Title: Cryptochlorogenic acid

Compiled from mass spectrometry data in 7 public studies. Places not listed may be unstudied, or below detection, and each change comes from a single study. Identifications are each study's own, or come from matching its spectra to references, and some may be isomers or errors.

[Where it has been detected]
  plant tissue (Aconitum carmichaelii) | 1 study
  plant tissue (Astragalus membranaceus) | 1 study
  plant tissue (Clematis chinensis) | 1 study
  plant tissue (Coffea arabica) | 1 study
  plant tissue (Coptis chinensis) | 1 study
  mixed tissues (Crataegus pinnatifida) | 1 study
  plant tissue (Dioscorea bulbifera) | 1 study
  plant tissue (Ilex latifolia) | 1 study
  plant tissue (Juncus setchuensis) | 1 study
  whole plant (Leonurus japonicus) | 1 study
  plant tissue (Lycium chinense) | 1 study
  young leaf (Malus domestica) | 1 study
  old leaf (Malus domestica x Pyrus communis) | 1 study
  young leaf (Malus domestica x Pyrus communis) | 1 study
  silage (Medicago sativa) | 1 study
  several tissues (Michelia maudiae) | 1 study
  flag leaf (Oryza sativa) | 1 study
  leaf (Oryza sativa) | 1 study
  leaf (Panicum maximum) | 1 study
  plant tissue (Phyllostachys edulis) | 1 study
  plant tissue (Platycodon grandiflorus) | 1 study
  plant tissue (Prunus persica) | 1 study
  old leaf (Pyrus communis) | 1 study
  plant tissue (Quercus aliena) | 1 study
  plant tissue (Rostellularia procumbens) | 1 study
  plant tissue (Stemona japonica) | 1 study
  plant tissue (Tamarindus indica) | 1 study
  plant tissue (Vernicia fordii) | 1 study
  feces (microbial community with Homo sapiens) | 1 study

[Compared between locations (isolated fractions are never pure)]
  Pyrus communis; young leaf vs old leaf: 24-fold lower (n=3)